Title: SAG-related sequence SRS51 (TGGT1_308840) in Toxoplasma gondii

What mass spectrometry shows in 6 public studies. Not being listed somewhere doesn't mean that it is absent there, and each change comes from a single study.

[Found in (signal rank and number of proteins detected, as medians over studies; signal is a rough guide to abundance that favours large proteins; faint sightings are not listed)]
* cultured cells	#75 of 2600 (1 study)
* tachyzoites	#220 of 4400 (3 studies, 110 to 320)

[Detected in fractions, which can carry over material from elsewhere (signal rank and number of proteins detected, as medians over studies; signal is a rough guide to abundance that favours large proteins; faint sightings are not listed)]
* tachyzoites, ectosomes	#18 of 230 (1 study)
* tachyzoites, exosomes	#33 of 320 (1 study)
* tachyzoites, secreted proteins	#48 of 610 (1 study)

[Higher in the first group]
* Toxoplasma gondii infection vs uninfected, in cultured human cells: quantified only in infected (n=6)